PF3D7_1342100, Aconitate hydratase in Plasmodium falciparum [Q8IDR8]

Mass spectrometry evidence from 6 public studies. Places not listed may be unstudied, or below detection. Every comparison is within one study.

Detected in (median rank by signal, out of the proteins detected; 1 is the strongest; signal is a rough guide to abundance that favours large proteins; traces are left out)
• stage V gametocytes	no. 310 of 2300 (1 study)
• asexual blood stage (Plasmodium falciparum with Homo sapiens)	no. 880 of 5900 (1 study)
• cultured cells (Plasmodium falciparum with Homo sapiens)	no. 640 of 2500 (1 study)
• cultured cells	no. 890 of 3800 (2 studies, 440 to 1300)
• gametocytes	no. 1300 of 4300 (1 study)

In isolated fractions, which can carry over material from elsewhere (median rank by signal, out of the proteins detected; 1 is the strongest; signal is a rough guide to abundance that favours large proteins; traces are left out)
• gametocytes, 35-45% sucrose fraction	no. 300 of 1700 (1 study)
• gametocytes, 45-60% sucrose fraction	no. 340 of 1700 (1 study)